Uncharacterized protein (A0A3Q1N424) in Bos taurus

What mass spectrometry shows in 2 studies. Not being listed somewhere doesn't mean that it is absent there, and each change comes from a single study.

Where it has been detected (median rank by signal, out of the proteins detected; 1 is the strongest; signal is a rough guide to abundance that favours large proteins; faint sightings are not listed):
embryo: rank 920 of 1700 (1 study)
4-6 cell embryo: rank 940 of 1600 (1 study)
8-12 cell embryo: rank 1100 of 1600 (1 study)